Title: Arabidopsis thaliana SWEETIE (Protein SWEETIE)

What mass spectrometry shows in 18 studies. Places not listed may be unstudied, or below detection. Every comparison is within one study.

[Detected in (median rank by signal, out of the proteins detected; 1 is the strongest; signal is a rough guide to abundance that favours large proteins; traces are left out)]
shoot | rank 800 of 5200 (2 studies, 390 to 1200)
embryo | rank 840 of 1900 (1 study)
leaf epidermis | rank 1600 of 3700 (1 study)
root | rank 3200 of 6600 (5 studies, 300 to 4500)
leaf | rank 2500 of 3700 (1 study)
whole plant | rank 3900 of 8400 (2 studies, 1900 to 5800)
seedling | rank 3600 of 5800 (5 studies, 2600 to 3900)
seed | rank 5300 of 7800 (1 study)

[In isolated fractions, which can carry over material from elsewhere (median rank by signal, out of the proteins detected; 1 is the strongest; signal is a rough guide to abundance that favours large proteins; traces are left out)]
cultured cells, clathrin-coated vesicles | rank 89 of 3400 (1 study)

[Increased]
seeds of Arabidopsis thaliana accession Col-0; imbibed (48 h) vs freshly harvested seeds, polysomal fraction: 3× (n=3)
whole seedlings of Arabidopsis thaliana Col-0 grown 3 days in the dark; 72 h white light vs 0 h (etiolated): 1.8× (n=3)
whole seedlings of Arabidopsis thaliana Col-0 grown 3 days in the dark; 96 h white light vs 0 h (etiolated): 1.6× (n=3)
Arabidopsis thaliana Col-0 plants; nitrogen starvation vs control with nitrogen: 3.3× (n=4)
Arabidopsis thaliana plants; nitrogen starvation vs control with nitrogen, in atg7 knockout: 2× (n=4)
Arabidopsis thaliana plants; nitrogen starvation vs control with nitrogen, in atg8 nine-gene mutant: 1.6× (n=4)

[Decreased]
seeds of Arabidopsis thaliana accession Cvi-0 vs seeds of Arabidopsis thaliana accession Col-0; Cvi-0 vs Col-0, imbibed seeds, polysomal fraction: 2.8× (n=3)
Arabidopsis thaliana plants; carbon starvation vs control with carbon, in atg5 knockout: 2.9× (n=4)